MINA Bifunctional lysine-specific demethylase and histidyl-hydroxylase, Gallus gallus

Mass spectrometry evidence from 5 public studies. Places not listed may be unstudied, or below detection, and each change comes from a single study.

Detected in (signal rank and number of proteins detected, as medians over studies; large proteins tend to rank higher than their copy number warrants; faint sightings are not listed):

midbrain  #1900 of 5800 (1 study)
liver  #1900 of 5300 (1 study)
DT40 cells  #2100 of 5100 (2 studies, 2100 to 2200)
chondrogenic micromass culture  #3600 of 5900 (1 study)

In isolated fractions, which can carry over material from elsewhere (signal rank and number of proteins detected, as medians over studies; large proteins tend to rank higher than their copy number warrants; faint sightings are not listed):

DT40 cells, chromatin  #1100 of 5700 (1 study)

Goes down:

chondrogenic micromass cultures from chicken embryonic limb bud chondroprogenitor cells | day 15 vs day 1 of chondrogenic culture | 2.4x (n=3)
chondrogenic micromass cultures from chicken embryonic limb bud chondroprogenitor cells | day 6 vs day 1 of chondrogenic culture | 2.1x (n=3)